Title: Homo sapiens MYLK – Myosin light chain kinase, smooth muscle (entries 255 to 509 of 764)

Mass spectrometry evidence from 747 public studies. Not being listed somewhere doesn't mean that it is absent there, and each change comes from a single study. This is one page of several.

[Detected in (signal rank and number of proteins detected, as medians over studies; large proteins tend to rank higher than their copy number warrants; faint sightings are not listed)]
* cardiac organoids — rank 2000 of 6600 (1 study)
* iPSC-derived microglia — rank 1100 of 2100 (1 study)
* Caki-1 cells — rank 1400 of 3400 (1 study)
* blood outgrowth endothelial cells — rank 2200 of 8300 (1 study)
* KGN cells — rank 1600 of 4100 (3 studies, 1100 to 1900)
* lymph node — rank 1100 of 2000 (1 study)
* U-87 MG cells — rank 1800 of 5200 (4 studies, 810 to 3900)
* skeletal muscle fibers — rank 1300 of 2400 (3 studies, 620 to 1400)
* mesenchymal stem cells — rank 1800 of 4800 (4 studies, 510 to 3600)
* EGI-1 cells — rank 1900 of 5800 (1 study)
* subcutaneous adipose tissue — rank 1400 of 3100 (4 studies, 980 to 2600)
* left ventricle — rank 1800 of 5000 (5 studies, 960 to 2900)
* HepaRG cells — rank 1200 of 2300 (2 studies, 1100 to 1400)
* proximal colon — rank 1000 of 1600 (1 study)
* interventricular septum — rank 1900 of 5400 (1 study)
* pancreatic islets — rank 1800 of 4700 (3 studies, 1600 to 2400)
* terminal ileum — rank 1000 of 1500 (1 study)
* AC16 cells (Homo sapiens with Severe acute respiratory syndrome coronavirus 2) — rank 1800 of 4400 (1 study)
* HFE cells — rank 1100 of 1700 (1 study)
* hepatocyte spheroids — rank 1500 of 3200 (3 studies, 870 to 2100)
* liver endothelial cells — rank 2500 of 8400 (1 study)
* pancreas — rank 2200 of 6400 (2 studies, 1700 to 2600)
* perirhinal cortex — rank 1900 of 4900 (1 study)
* honeycomb cyst airway — rank 1600 of 3500 (1 study)
* transplanted colon organoids — rank 1900 of 4700 (1 study)
* distal colon — rank 1100 of 1600 (1 study)
* A549 cells (Homo sapiens with Influenza A virus) — rank 2500 of 8600 (3 studies, 1400 to 4200)
* pancreatic duct-like organoids — rank 1700 of 3900 (1 study)
* hTERT-BJ-5ta fibroblasts — rank 1300 of 2300 (1 study)
* substantia nigra — rank 2000 of 5000 (2 studies, 1500 to 2400)
* kidney organoids — rank 1800 of 4200 (1 study)
* KM12SM cells — rank 2300 of 6700 (1 study)
* dentate gyrus — rank 1900 of 4900 (1 study)
* adipose-derived stem cells — rank 1500 of 3100 (1 study)
* brain — rank 1900 of 4500 (4 studies, 240 to 2200)
* SNU-387 cells — rank 2200 of 6300 (2 studies, 1500 to 3000)
* myotubes — rank 2000 of 4800 (1 study)
* NCH82 cells — rank 1400 of 2600 (1 study)
* HepG2 cells — rank 2300 of 6700 (17 studies, middle half 1800 to 3300)
* jejunal mucosa — rank 2300 of 6400 (1 study)
* MCF-7 cells — rank 2100 of 5400 (7 studies, 770 to 5100)
* frontal cortex — rank 1800 of 3900 (4 studies, 1000 to 1800)
* brain endothelial cells — rank 2600 of 8500 (1 study)
* ovarian clear cell carcinoma cells — rank 2200 of 6100 (1 study)
* low-grade serous ovarian carcinoma cell lines — rank 2100 of 5500 (1 study)
* monocytes — rank 1600 of 3000 (1 study)
* blastocyst — rank 2200 of 5800 (1 study)
* meningioma — rank 1300 of 2100 (1 study)
* bile duct — rank 1500 of 2800 (2 studies, 510 to 2500)
* esophageal epithelium — rank 1400 of 2500 (1 study)
* HFE145 cells — rank 1400 of 2400 (1 study)
* dorsolateral prefrontal cortex — rank 1600 of 2800 (1 study)
* HUVEC — rank 2700 of 8500 (3 studies, 1800 to 5500)
* intrahepatic cholangiocarcinoma cell lines — rank 1500 of 2700 (1 study)
* myocardium — rank 1600 of 2800 (1 study)
* ES-2 cells — rank 2100 of 4800 (1 study)
* CHP-212 cells — rank 1300 of 1900 (1 study)
* VL-17A cells — rank 2400 of 6100 (1 study)
* BT-20 cells — rank 1900 of 4000 (1 study)
* pheochromocytoma cells — rank 1800 of 3600 (1 study)
* SW1990 cells — rank 2600 of 7000 (1 study)
* cardiac endothelial cells — rank 2900 of 8400 (1 study)
* tumor interstitial fluid — rank 1500 of 2200 (1 study)
* SK-OV-3 cells — rank 2200 of 4800 (3 studies, 1900 to 2900)
* amniotic fluid cells — rank 1700 of 2700 (1 study)
* medulla oblongata — rank 1700 of 2900 (1 study)
* high-grade glioma — rank 1900 of 3500 (2 studies, 1100 to 2700)
* 3D bone model — rank 1900 of 3300 (1 study)
* midbrain organoids — rank 2500 of 6300 (1 study)
* glioblastoma tumor — rank 1800 of 3100 (1 study)
* bone marrow mesenchymal progenitor cells — rank 1900 of 3500 (1 study)
* hematopoietic stem cells — rank 1900 of 3500 (1 study)
* LNCaP AI cells — rank 2600 of 6700 (1 study)
* gingival fibroblasts (Homo sapiens with Human alphaherpesvirus 1) — rank 2400 of 5200 (1 study)
* heart — rank 2200 of 4300 (2 studies, 1900 to 2400)
* liver sinusoidal endothelial cells — rank 2700 of 6800 (1 study)
* aortic endothelial cells — rank 3100 of 8600 (1 study)
* tonsil — rank 2300 of 5000 (1 study)
* rectal cancer — rank 2100 of 4000 (1 study)
* SH-SY5Y cells — rank 3000 of 8400 (7 studies, 700 to 6600)
* THP-1 macrophages — rank 2400 of 5100 (2 studies, 760 to 4100)
* left ventricle myocardium — rank 1800 of 2700 (2 studies)
* MDA-MB-415 cells — rank 2100 of 4000 (1 study)
* head and neck squamous cell carcinoma tumor — rank 3200 of 9200 (1 study)
* A549 cells — rank 2800 of 6700 (20 studies, middle half 1800 to 4200)
* 2102Ep cells — rank 1900 of 3200 (1 study)
* enteroids — rank 2700 of 6300 (1 study)
* iPSC-derived midbrain dopaminergic neurons — rank 2800 of 6800 (2 studies, 2100 to 3500)
* cerebellum — rank 2100 of 3800 (2 studies, 1800 to 2500)
* right ventricle myocardium — rank 1800 of 2600 (1 study)
* exocrine pancreas — rank 2800 of 6700 (1 study)
* brain microvascular endothelial cells — rank 2600 of 5900 (2 studies, 1100 to 4200)
* A375 cells — rank 2700 of 6000 (4 studies, 1600 to 6300)
* oral squamous cell carcinoma — rank 2300 of 4600 (1 study)
* iPSC-derived cardiac cells — rank 2900 of 6800 (1 study)
* peripheral blood leukemia cells — rank 2600 of 5600 (3 studies, 2600 to 2800)
* middle temporal gyrus — rank 2000 of 3200 (1 study)
* sensorimotor cortex — rank 2000 of 3200 (1 study)
* T cells — rank 2200 of 4000 (1 study)
* craniopharyngioma — rank 2600 of 5300 (1 study)
* cultured cancer cells — rank 3300 of 8300 (1 study)
* Caco-2 cells — rank 2600 of 5200 (1 study)
* Purkinje cells — rank 2100 of 3400 (1 study)
* blood — rank 2100 of 3400 (1 study)
* skin mast cells — rank 2000 of 2900 (1 study)
* placenta barrier model — rank 3000 of 7000 (1 study)
* A549 cells (Homo sapiens with Influenza B virus) — rank 2700 of 5300 (1 study)
* OPM-2 cells — rank 3300 of 8100 (1 study)
* AML blasts — rank 2600 of 5000 (1 study)
* colon goblet cells — rank 3000 of 6800 (1 study)
* adipose tissue mast cells — rank 2000 of 3000 (1 study)
* DAOY cells — rank 2900 of 5900 (2 studies, 2200 to 3500)
* HCC1937 cells — rank 2400 of 4100 (1 study)
* blood neutrophils — rank 2300 of 3900 (2 studies, 1900 to 2800)
* embryonic stem cells — rank 3300 of 8000 (4 studies, 1300 to 3700)
* Kasumi-1 cells — rank 2900 of 5900 (1 study)
* TT cells — rank 3400 of 8100 (1 study)
* U2OS cells — rank 3100 of 6600 (9 studies, middle half 2300 to 4800)
* iPSC-derived endothelial cells — rank 3100 of 6700 (1 study)
* MOLM-13 cells — rank 2900 of 5800 (1 study)
* CD4+CCR6+ T cells — rank 2700 of 5000 (1 study)
* C3A cells — rank 2200 of 3400 (1 study)
* KYSE-270 cells — rank 3500 of 8300 (1 study)
* lung microvascular endothelial cells — rank 2600 of 4600 (1 study)
* JJN-3 cells — rank 3600 of 8400 (1 study)
* umbilical vein endothelial cells — rank 3000 of 5900 (2 studies, 2200 to 3700)
* cerebral organoids — rank 3000 of 6100 (3 studies, 1200 to 3400)
* intestinal epithelial cell monolayers — rank 2900 of 5500 (1 study)
* HEK293T cells — rank 3100 of 6000 (6 studies, 1700 to 6500)
* skin organoid epidermis — rank 3300 of 7100 (1 study)
* intermediate monocytes — rank 2600 of 4100 (1 study)
* medulloblastoma — rank 3500 of 7700 (2 studies, 3300 to 3700)
* CaOV3 cells — rank 2800 of 5000 (1 study)
* IGROV1 cells — rank 2900 of 5200 (1 study)
* BT-549 cells — rank 3200 of 6100 (2 studies, 2500 to 3800)
* bone marrow plasma cells — rank 3100 of 5900 (1 study)
* CD34+ bone marrow cells — rank 2600 of 4100 (1 study)
* SUM159PT cells — rank 3200 of 6200 (2 studies, 3000 to 3400)
* Huh7 cells — rank 3600 of 7600 (7 studies, 1400 to 4800)
* choroid plexus organoids — rank 3300 of 6300 (1 study)
* medulloblastoma tumor — rank 3800 of 8300 (1 study)
* KG-1a cells — rank 3200 of 6000 (1 study)
* jejunal enteroids — rank 3400 of 6700 (1 study)
* HCT116 cells — rank 3300 of 6200 (6 studies, 2000 to 5800)
* iPSC-derived cardiomyocytes — rank 3400 of 6500 (3 studies, 3200 to 7500)
* MM1 cells — rank 2900 of 4800 (2 studies, 1900 to 3900)
* H4 cells — rank 3000 of 5100 (1 study)
* PC-3 cells — rank 3400 of 6300 (4 studies, 2800 to 6000)
* EOL-1 cells — rank 3300 of 5900 (1 study)
* dermal microvascular endothelial cells — rank 3400 of 6500 (1 study)
* HAP1 cells — rank 3600 of 7200 (5 studies, 1900 to 5800)
* EA.hy926 cells — rank 3800 of 7900 (2 studies, 2500 to 5100)
* RKO cells — rank 3500 of 6700 (2 studies, 3200 to 3800)
* iPSC-derived cardioids — rank 2900 of 4600 (1 study)
* LS1034 cells — rank 3800 of 7900 (1 study)
* skin-derived mast cells — rank 2800 of 4100 (1 study)
* sperm — rank 3100 of 5000 (3 studies, 2400 to 5500)
* Huh7 cells (Homo sapiens with MERS coronavirus) — rank 3600 of 6900 (1 study)
* TEX cells — rank 3600 of 6800 (1 study)
* 1321N1 cells — rank 4600 of 11000 (1 study)
* glioma stem cells — rank 4100 of 8500 (2 studies)
* endothelial colony forming cells — rank 4100 of 8300 (1 study)
* OVSAHO cells — rank 3200 of 5000 (1 study)
* gastric cancer cell lines — rank 3900 of 7500 (1 study)
* PNT1A cells — rank 3300 of 5300 (1 study)
* Mono-Mac-6 cells — rank 3500 of 6000 (1 study)
* VCaP cells — rank 3800 of 7100 (1 study)
* pericytes — rank 3700 of 6500 (1 study)
* neural stem cells — rank 4200 of 8400 (2 studies, 3900 to 4600)
* iPSC-derived midbrain progenitor cells — rank 3800 of 6700 (1 study)
* embryoid bodies — rank 4500 of 9500 (1 study)
* HT-29 cells — rank 3900 of 6800 (1 study)
* SIG-M5 cells — rank 3600 of 5800 (1 study)
* BLM cells — rank 4100 of 7700 (1 study)
* THP-1 macrophages (Homo sapiens with Vaccinia virus) — rank 4000 of 7200 (1 study)
* SET-2 cells — rank 3600 of 5900 (1 study)
* JHOC-5 cells — rank 3900 of 6900 (2 studies, 2600 to 5300)
* pericytes (Homo sapiens with Human immunodeficiency virus 1 with Severe acute respiratory syndrome coronavirus 2) — rank 3900 of 6500 (1 study)
* PL-21 cells — rank 3600 of 5700 (1 study)
* CD34+ hematopoietic stem/progenitor cells — rank 4000 of 7000 (1 study)
* HaCaT cells — rank 4400 of 8400 (3 studies, 1000 to 6300)
* UT-7 cells — rank 3800 of 5900 (1 study)
* pericytes (Homo sapiens with Severe acute respiratory syndrome coronavirus 2) — rank 4000 of 6500 (1 study)
* OCI-AML5 cells — rank 3800 of 5900 (1 study)
* NCI-H1975 cells — rank 4500 of 7900 (1 study)
* THP-1 cells — rank 3900 of 6100 (1 study)
* Merkel cell carcinoma xenograft tumor (Homo sapiens with Mus musculus) — rank 5200 of 11000 (1 study)
* LM2 cells — rank 4300 of 7100 (1 study)
* microglia — rank 4300 of 7200 (1 study)
* ML-2 cells — rank 3900 of 5800 (1 study)
* D283 Med cells — rank 5000 of 9600 (1 study)
* WM239A cells — rank 4400 of 7200 (1 study)
* Huh7 cells (Homo sapiens with Severe acute respiratory syndrome coronavirus 2) — rank 4500 of 7600 (1 study)
* A549 cells (Homo sapiens with Human adenovirus C serotype 5) — rank 3900 of 5600 (1 study)
* articular chondrocytes — rank 4400 of 7200 (1 study)
* colon organoids — rank 4500 of 7500 (1 study)
* ME-1 cells — rank 4000 of 5800 (1 study)
* OVCAR-3 cells — rank 4900 of 8700 (2 studies, 3800 to 5900)
* 2-cell embryo — rank 4100 of 6100 (1 study)
* induced pluripotent stem cells — rank 4600 of 7600 (6 studies, 3100 to 6400)
* HEK293 cells — rank 4800 of 8200 (7 studies, 2700 to 6600)
* MD55A3 cells — rank 4600 of 7700 (1 study)
* germinal vesicle oocytes — rank 4100 of 6000 (1 study)
* Huh7 cells (Homo sapiens with SARS coronavirus) — rank 4200 of 6500 (1 study)
* A673 cells — rank 4200 of 6300 (1 study)
* Jurkat cells — rank 4200 of 6200 (3 studies, 3100 to 4300)
* MV4-11 cells — rank 4600 of 7400 (1 study)
* NB4 cells — rank 4100 of 6000 (1 study)
* OVCAR-8 cells — rank 4400 of 6600 (1 study)
* K029A cells — rank 4600 of 6600 (1 study)
* COR-L24 cells — rank 5200 of 8500 (1 study)
* SU.86.86 cells — rank 5200 of 7900 (1 study)
* NCI-H660 cells — rank 5700 of 9500 (1 study)
* SK-N-BE(2) cells — rank 5100 of 7600 (1 study)
* iPSC-derived macrophages — rank 6100 of 9100 (1 study)
* MDA-MB-468 cells — rank 7100 of 11000 (1 study)

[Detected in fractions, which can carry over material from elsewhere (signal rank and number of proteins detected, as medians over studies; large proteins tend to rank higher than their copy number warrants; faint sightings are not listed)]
* fibroblasts, nucleus — rank 73 of 6600 (1 study)
* fibroblasts, nucleus (Homo sapiens with Murine respirovirus) — rank 84 of 6600 (1 study)
* lung fibroblasts, extracellular matrix — rank 34 of 850 (1 study)
* fibroblasts, organelles (Homo sapiens with Murine respirovirus) — rank 110 of 6700 (1 study)
* fibroblasts, organelles — rank 110 of 6700 (1 study)
* aorta, anion exchange early peak — rank 66 of 1200 (1 study)
* aorta, anion exchange late peak — rank 86 of 1200 (1 study)
* cerebral cortex, microvessels — rank 200 of 6100 (1 study)
* aorta, heparin cation exchange peak — rank 110 of 1900 (1 study)
* foreskin fibroblasts, nucleus — rank 180 of 4500 (1 study)
* RPE1 cells, chromatin — rank 260 of 4600 (1 study)
* aorta, whole extract — rank 140 of 1200 (1 study)
* stomach, ultrafiltrate below 10 kDa — rank 180 of 1700 (1 study)
* appendix, lysosome-enriched fraction — rank 250 of 2100 (1 study)
* platelets, secretome — rank 250 of 1900 (1 study)
* fibroblasts, cytosol — rank 530 of 6100 (1 study)
* trophectoderm stem cells, cell surface — rank 220 of 1000 (1 study)
* RPE-1 cells, cell-derived extracellular matrix — rank 250 of 1200 (1 study)
* brain microvessels, microvessels — rank 290 of 1600 (1 study)
* fibroblasts, cytosol (Homo sapiens with Murine respirovirus) — rank 570 of 5900 (1 study)
* BJ fibroblasts, protein aggregates — rank 300 of 1500 (1 study)
* blood plasma, depleted of abundant proteins — rank 440 of 3000 (3 studies, 350 to 690)
* Huh7 cells, nucleus — rank 520 of 4200 (1 study)
* spinal cord, synaptoneurosomes — rank 670 of 5500 (1 study)
* cancer-associated myofibroblasts, culture medium — rank 290 of 1000 (1 study)
* virions (Human betaherpesvirus 5 with Homo sapiens) — rank 500 of 2800 (1 study)
* foreskin fibroblasts, cytoplasm — rank 760 of 5900 (1 study)
* IMR-90 cells, insoluble fraction — rank 920 of 7300 (1 study)
* RPE1 cells, DNA-protein cross-links — rank 530 of 2200 (1 study)
* cerebral cortex, synaptoneurosomes — rank 940 of 5400 (1 study)
* colorectal cancer organoids, culture medium — rank 800 of 3700 (1 study)
* iPSC-derived astrocytes, extracellular vesicles — rank 820 of 3600 (1 study)
* liver, low-speed pellet — rank 880 of 3600 (1 study)
* RS4;11 cells, cell surface — rank 770 of 2600 (1 study)
* BV-173 cells, cell surface — rank 750 of 2500 (1 study)
* iPSC-derived cardiac fibroblast matrix, decellularized extracellular matrix — rank 1200 of 5700 (1 study)
* iPSC-derived astrocytes, extracellular vesicles (Homo sapiens with JC polyomavirus) — rank 960 of 3600 (1 study)
* angular gyrus, sarkosyl-insoluble fraction — rank 1400 of 7500 (1 study)
* ASC52telo cells, extracellular vesicles — rank 1100 of 3700 (1 study)